# Streptomyces coelicolor Putative two-component system response regulator (SCO2013)

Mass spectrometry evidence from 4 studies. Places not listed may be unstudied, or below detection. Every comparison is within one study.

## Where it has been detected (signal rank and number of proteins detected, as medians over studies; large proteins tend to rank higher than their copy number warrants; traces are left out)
  cultured cells [rank 490 of 1900 (4 studies, 270 to 640)]

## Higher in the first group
  strain 2H1I vs wild type, in Streptomyces coelicolor colonies grown on SFM agar: 1.9x (n=3)
  strain 9H1A vs wild type, in Streptomyces coelicolor colonies grown on SFM agar: 1.8x (n=3)